# PLEOSDRAFT_1032427 (Nudix hydrolase domain-containing protein), Pleurotus ostreatus

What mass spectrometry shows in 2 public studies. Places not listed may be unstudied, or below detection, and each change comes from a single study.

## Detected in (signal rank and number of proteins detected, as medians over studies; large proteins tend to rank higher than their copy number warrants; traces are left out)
* cultured cells	no. 1400 of 3500 (2 studies, 800 to 2000)

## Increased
* 70% glucose/30% xylose vs glucose only as carbon source — Pleurotus ostreatus mycelium grown in submerged culture — 1.5-fold (n=2)
* 30% glucose/70% xylose vs glucose only as carbon source — Pleurotus ostreatus mycelium grown in submerged culture — 2.1-fold (n=2)